## Compounds identified in a 2012 Cabernet Sauvignon red wine (Vitis vinifera)

A bottled Cabernet Sauvignon red wine from the 2012 vintage was analysed by liquid chromatography with tandem mass spectrometry, and compounds were identified by fragment-spectrum library matching, as part of a broad survey of foods.

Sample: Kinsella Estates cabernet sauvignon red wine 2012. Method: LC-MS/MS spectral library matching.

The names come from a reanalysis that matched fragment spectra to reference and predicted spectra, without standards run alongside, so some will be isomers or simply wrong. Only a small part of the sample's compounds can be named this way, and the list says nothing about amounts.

- Indolelactic acid
- Phenylalanine
- Tetrahydroharman-3-carboxylic acid
- Tryptophan

Indolelactic acid and tetrahydroharman-3-carboxylic acid both come from tryptophan. The first is made by fermenting microbes, and the second is a tetrahydro-beta-carboline that forms from tryptophan and acetaldehyde in fermented drinks.